== CPSF6 knockdown versus non-silencing control in human U-2 OS cells grown at 32 °C (rows 1–177 of 354) ==

Cleavage factor Im subunit CPSF6 directs the choice of polyadenylation site, and its depletion shortens many 3′ UTRs. U-2 OS osteosarcoma cells were transduced with a CPSF6-targeting or non-silencing lentiviral shRNA. Five days later they were moved to a cool 32 °C for four days before whole-cell proteomics.

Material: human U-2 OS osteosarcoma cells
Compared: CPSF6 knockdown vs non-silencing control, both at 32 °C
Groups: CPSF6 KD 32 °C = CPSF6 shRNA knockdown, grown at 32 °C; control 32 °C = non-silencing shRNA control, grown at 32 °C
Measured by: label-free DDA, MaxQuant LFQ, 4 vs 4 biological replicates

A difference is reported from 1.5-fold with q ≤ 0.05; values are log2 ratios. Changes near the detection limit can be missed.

Of 4226 proteins compared, 175 were higher and 179 lower in “CPSF6 KD 32 °C” than in “control 32 °C”.

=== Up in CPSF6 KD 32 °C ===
CIT – Citron Rho-interacting kinase	+2.9, 4/4 agree
LCP1 – Plastin-2	+2.7, 4/4 agree
ADAM10 – Disintegrin and metalloproteinase domain-containing protein 10	+2.5, 4/4 agree
GOSR2 – Golgi SNAP receptor complex member 2	+2.3, 4/4 agree
KIF11 – Kinesin-like protein KIF11	+2.2, 4/4 agree
KIF23 – Kinesin-like protein KIF23	+2.0, 4/4 agree
RACGAP1 – Rac GTPase-activating protein 1	+2.0, 4/4 agree
GPT2 – Alanine aminotransferase 2	+1.9, 4/4 agree
CDCA8 – Borealin	+1.8, 4/4 agree
TPX2 – Targeting protein for Xklp2	+1.6, 4/4 agree
SOD2 – Superoxide dismutase [Mn], mitochondrial	+1.6, 4/4 agree
KPNA2 – Importin subunit alpha-1	+1.6, 4/4 agree
ANLN – Anillin	+1.6, 4/4 agree
NUSAP1 – Nucleolar and spindle-associated protein 1	+1.5, 4/4 agree
KIF22 – Kinesin-like protein KIF22	+1.5, 4/4 agree
TACC3 – Transforming acidic coiled-coil-containing protein 3	+1.5, 4/4 agree
SHCBP1 – SHC SH2 domain-binding protein 1	+1.4, 4/4 agree
KIF2C – Kinesin-like protein KIF2C	+1.4, 4/4 agree
CCNB1 – G2/mitotic-specific cyclin-B1	+1.4, 4/4 agree
TOPBP1 – DNA topoisomerase 2-binding protein 1	+1.4, 4/4 agree
SPAG5 – Sperm-associated antigen 5	+1.4, 4/4 agree
SMTN – Smoothelin	+1.3, 4/4 agree
DLGAP5 – Disks large-associated protein 5	+1.3, 4/4 agree
KIFC1 – Kinesin-like protein KIFC1	+1.3, 4/4 agree
AURKB – Aurora kinase B	+1.3, 4/4 agree
TMBIM6 – Bax inhibitor 1	+1.3, 4/4 agree
TOP2A – DNA topoisomerase 2-alpha	+1.3, 4/4 agree
KIF21A – Kinesin-like protein KIF21A	+1.3, 4/4 agree
ERMP1 – Endoplasmic reticulum metallopeptidase 1	+1.3, 4/4 agree
SKA3 – Spindle and kinetochore-associated protein 3	+1.3, 4/4 agree
KDM2A – Lysine-specific demethylase 2A	+1.3, 4/4 agree
SERPINE1 – Plasminogen activator inhibitor 1	+1.2, 4/4 agree
PPA2 – Inorganic pyrophosphatase 2, mitochondrial	+1.2, 4/4 agree
HSPA13 – Heat shock 70 kDa protein 13	+1.2, 4/4 agree
DERL1 – Derlin-1	+1.2, 4/4 agree
USP32 – Ubiquitin carboxyl-terminal hydrolase 32	+1.2, 4/4 agree
RBBP6 – E3 ubiquitin-protein ligase RBBP6	+1.2, 4/4 agree
HADH – Hydroxyacyl-coenzyme A dehydrogenase, mitochondrial	+1.1, 4/4 agree
HMGCS1 – Hydroxymethylglutaryl-CoA synthase, cytoplasmic	+1.1, 4/4 agree
DNAJC3 – DnaJ homolog subfamily C member 3	+1.1, 4/4 agree
RRM2B – Ribonucleoside-diphosphate reductase subunit M2 B	+1.1, 4/4 agree
AK6 – Adenylate kinase isoenzyme 6	+1.1, 4/4 agree
GOLT1B – Vesicle transport protein GOT1B	+1.1, 4/4 agree
RASA2 – Ras GTPase-activating protein 2	+1.1, 4/4 agree
TK1 – Thymidine kinase, cytosolic	+1.1, 4/4 agree
STOM – Stomatin	+1.1, 4/4 agree
DHCR24 – Delta(24)-sterol reductase	+1.0, 4/4 agree
ATAD2 – ATPase family AAA domain-containing protein 2	+1.0, 4/4 agree
PBK – Lymphokine-activated killer T-cell-originated protein kinase	+1.0, 4/4 agree
RRAS2 – Ras-related protein R-Ras2	+1.0, 4/4 agree
P4HA1 – Prolyl 4-hydroxylase subunit alpha-1	+1.0, 4/4 agree
CA2 – Carbonic anhydrase 2	+1.0, 4/4 agree
POMP – Proteasome maturation protein	+1.0, 4/4 agree
APOBEC3B – DNA dC->dU-editing enzyme APOBEC-3B	+1.0, 4/4 agree
PRC1 – Protein regulator of cytokinesis 1	+1.0, 4/4 agree
GALNT16 – Polypeptide N-acetylgalactosaminyltransferase 16	+1.0, 4/4 agree
LPCAT1 – Lysophosphatidylcholine acyltransferase 1	+1.0, 4/4 agree
CLGN – Calmegin	+1.0, 4/4 agree
LPIN1 – Phosphatidate phosphatase LPIN1	+1.0, 4/4 agree
VTI1A – Vesicle transport through interaction with t-SNAREs homolog 1A	+1.0, 4/4 agree
UBE2T – Ubiquitin-conjugating enzyme E2 T	+1.0, 4/4 agree
ANKHD1 – Ankyrin repeat and KH domain-containing protein 1	+0.9, 4/4 agree
ABCB1 – ATP-dependent translocase ABCB1	+0.9, 4/4 agree
CCDC134 – Coiled-coil domain-containing protein 134	+0.9, 4/4 agree
SLC1A4 – Neutral amino acid transporter A	+0.9, 4/4 agree
GOLGA4 – Golgin subfamily A member 4	+0.9, 4/4 agree
ALG9 – Alpha-1,2-mannosyltransferase ALG9	+0.9, 4/4 agree
MAN2A1 – Alpha-mannosidase 2	+0.9, 4/4 agree
UBE2S – Ubiquitin-conjugating enzyme E2 S	+0.9, 4/4 agree
CNPY3 – Protein canopy homolog 3	+0.9, 4/4 agree
HACL1 – 2-hydroxyacyl-CoA lyase 1	+0.9, 4/4 agree
NHLRC3 – NHL repeat-containing protein 3	+0.9, 4/4 agree
GAN – Gigaxonin	+0.9, 4/4 agree
EOGT – EGF domain-specific O-linked N-acetylglucosamine transferase	+0.9, 4/4 agree
NCAPG2 – Condensin-2 complex subunit G2	+0.9, 4/4 agree

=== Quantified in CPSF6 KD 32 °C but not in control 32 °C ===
KIF20A – Kinesin-like protein KIF20A	4/4 replicates
INCENP – Inner centromere protein	4/4 replicates
INHBA – Inhibin beta A chain	4/4 replicates

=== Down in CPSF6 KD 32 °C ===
CPSF6 – Cleavage and polyadenylation specificity factor subunit 6	-5.1, 4/4 agree
ARMT1 – Damage-control phosphatase ARMT1	-2.6, 4/4 agree
IFIT1 – Antiviral innate immune response effector IFIT1	-2.5, 4/4 agree
PFN2 – Profilin-2	-2.2, 4/4 agree
S100A2 – Protein S100-A2	-2.2, 3/3 agree
HSPG2 – Basement membrane-specific heparan sulfate proteoglycan core protein	-2.0, 4/4 agree
HAPLN1 – Hyaluronan and proteoglycan link protein 1	-2.0, 3/3 agree
PXDN – Peroxidasin homolog	-1.9, 4/4 agree
FAM114A1 – Protein NOXP20	-1.8, 4/4 agree
PSPC1 – Paraspeckle component 1	-1.8, 4/4 agree
TIA1 – Cytotoxic granule associated RNA binding protein TIA1	-1.7, 4/4 agree
ENO3 – Beta-enolase	-1.7, 3/3 agree
IFIT3 – Interferon-induced protein with tetratricopeptide repeats 3	-1.7, 4/4 agree
HSDL1 – Inactive hydroxysteroid dehydrogenase-like protein 1	-1.7, 4/4 agree
CNTNAP1 – Contactin-associated protein 1	-1.6, 4/4 agree
BCAM – Basal cell adhesion molecule	-1.5, 4/4 agree
UGP2 – UTP--glucose-1-phosphate uridylyltransferase	-1.4, 4/4 agree
SRP9 – Signal recognition particle 9 kDa protein	-1.3, 2/2 agree
NTM – Neurotrimin	-1.3, 4/4 agree
S100A4 – Protein S100-A4	-1.3, 3/3 agree
STT3B – Dolichyl-diphosphooligosaccharide--protein glycosyltransferase subunit STT3B	-1.3, 4/4 agree
SRP14 – Signal recognition particle 14 kDa protein	-1.3, 4/4 agree
NUDT21 – Cleavage and polyadenylation specificity factor subunit 5	-1.2, 4/4 agree
ATP2B1 – Plasma membrane calcium-transporting ATPase 1	-1.2, 4/4 agree
NIPSNAP3A – Protein NipSnap homolog 3A	-1.2, 4/4 agree
PALLD – Palladin	-1.2, 4/4 agree
ENO2 – Gamma-enolase	-1.2, 4/4 agree
NAGLU – Alpha-N-acetylglucosaminidase	-1.2, 4/4 agree
ISG15 – Ubiquitin-like protein ISG15	-1.1, 4/4 agree
MCAM – Cell surface glycoprotein MUC18	-1.1, 4/4 agree
TCF25 – Ribosome quality control complex subunit TCF25	-1.1, 4/4 agree
PIK3C2A – Phosphatidylinositol 4-phosphate 3-kinase C2 domain-containing subunit alpha	-1.1, 4/4 agree
CSRP1 – Cysteine and glycine-rich protein 1	-1.1, 4/4 agree
PRP4K – Serine/threonine-protein kinase PRP4 homolog	-1.1, 3/3 agree
CAV1 – Caveolin-1	-1.1, 4/4 agree
ABRACL – Costars family protein ABRACL	-1.0, 3/3 agree
FKBP9 – Peptidyl-prolyl cis-trans isomerase FKBP9	-1.0, 4/4 agree
EHD2 – EH domain-containing protein 2	-1.0, 3/3 agree
BDH2 – Dehydrogenase/reductase SDR family member 6	-1.0, 3/3 agree
S100A6 – Protein S100-A6	-1.0, 4/4 agree
CALD1 – Caldesmon	-1.0, 4/4 agree
PTGIS – Prostacyclin synthase	-0.9, 4/4 agree
LAMB1 – Laminin subunit beta-1	-0.9, 4/4 agree
XRN1 – 5'-3' exoribonuclease 1	-0.9, 4/4 agree
STK38 – Serine/threonine-protein kinase 38	-0.9, 4/4 agree
PPT1 – Palmitoyl-protein thioesterase 1	-0.9, 4/4 agree
TGM2 – Protein-glutamine gamma-glutamyltransferase 2	-0.9, 4/4 agree
PPIC – Peptidyl-prolyl cis-trans isomerase C	-0.9, 4/4 agree
DTX3L – E3 ubiquitin-protein ligase DTX3L	-0.9, 4/4 agree
CAVIN2 – Caveolae-associated protein 2	-0.9, 3/3 agree
PEBP1 – Phosphatidylethanolamine-binding protein 1	-0.9, 4/4 agree
RPRD1A – Regulation of nuclear pre-mRNA domain-containing protein 1A	-0.9, 4/4 agree
FN1 – Fibronectin	-0.9, 4/4 agree
ABLIM1 – Actin-binding LIM protein 1	-0.9, 4/4 agree
AGL – Glycogen debranching enzyme	-0.9, 4/4 agree
STEAP3 – Metalloreductase STEAP3	-0.9, 4/4 agree
ADD3 – Gamma-adducin	-0.8, 4/4 agree
CAVIN1 – Caveolae-associated protein 1	-0.8, 4/4 agree
DHRS4/DHRS4L1 – Dehydrogenase/reductase SDR family member 4	-0.8, 4/4 agree
TMEM126A – Transmembrane protein 126A	-0.8, 4/4 agree
IMUP – Immortalization up-regulated protein	-0.8, 4/4 agree
PTBP2 – Polypyrimidine tract-binding protein 2	-0.8, 2/2 agree
SLC25A13 – Electrogenic aspartate/glutamate antiporter SLC25A13, mitochondrial	-0.8, 4/4 agree
TPP1 – Tripeptidyl-peptidase 1	-0.8, 4/4 agree
TXNRD2 – Thioredoxin reductase 2, mitochondrial	-0.8, 4/4 agree
PKN2 – Serine/threonine-protein kinase N2	-0.8, 4/4 agree
GAA – Lysosomal alpha-glucosidase	-0.8, 4/4 agree
ACAT2 – Acetyl-CoA acetyltransferase, cytosolic	-0.8, 4/4 agree
CAT – Catalase	-0.8, 4/4 agree
ARVCF – Splicing regulator ARVCF	-0.8, 3/3 agree
SRI – Sorcin	-0.8, 4/4 agree
SUN1 – SUN domain-containing protein 1	-0.8, 4/4 agree
PYGL – Glycogen phosphorylase, liver form	-0.8, 4/4 agree
RMDN1 – Regulator of microtubule dynamics protein 1	-0.8, 4/4 agree
ZNF185 – Zinc finger protein 185	-0.8, 4/4 agree

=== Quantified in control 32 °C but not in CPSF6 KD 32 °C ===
PTPN2 – Tyrosine-protein phosphatase non-receptor type 2	4/4 replicates
HNRNPLL – Heterogeneous nuclear ribonucleoprotein L-like	4/4 replicates
AGA – N(4)-(beta-N-acetylglucosaminyl)-L-asparaginase	4/4 replicates
NOG – Noggin	4/4 replicates
MMGT1 – ER membrane protein complex subunit 5	4/4 replicates
OASL – 2'-5'-oligoadenylate synthase-like protein	4/4 replicates
PTS – 6-pyruvoyl tetrahydrobiopterin synthase	4/4 replicates
ACP2 – Lysosomal acid phosphatase	4/4 replicates
MAPK8 – Mitogen-activated protein kinase 8	4/4 replicates
GDAP1 – Ganglioside-induced differentiation-associated protein 1	4/4 replicates
DLG5 – Disks large homolog 5	4/4 replicates
CNPY4 – Protein canopy homolog 4	4/4 replicates
BST2 – Bone marrow stromal antigen 2	4/4 replicates
EPM2AIP1 – EPM2A-interacting protein 1	4/4 replicates
ANKFY1 – Rabankyrin-5	4/4 replicates
LRSAM1 – E3 ubiquitin-protein ligase LRSAM1	4/4 replicates
SLC26A2 – Sulfate transporter	4/4 replicates
FOLH1 – Glutamate carboxypeptidase 2	4/4 replicates
DDX60 – Probable ATP-dependent RNA helicase DDX60	4/4 replicates
ATL1 – Atlastin-1	4/4 replicates
ARMCX2 – Armadillo repeat-containing X-linked protein 2	4/4 replicates
IFI44 – Interferon-induced protein 44	4/4 replicates
HSD17B8 – (3R)-3-hydroxyacyl-CoA dehydrogenase	4/4 replicates
C17orf75 – Protein Njmu-R1	4/4 replicates

Many mitosis and cytokinesis proteins (KIF11, KIF23, AURKB, CCNB1, TOP2A, ANLN, RACGAP1) are higher in knockdown cells at this temperature, suggesting a difference in the fraction of dividing cells. NUDT21 (CFIm25), which forms cleavage factor Im together with CPSF6, is also lower. Interferon-stimulated proteins such as IFIT1, IFIT3 and ISG15 are lower in the knockdown.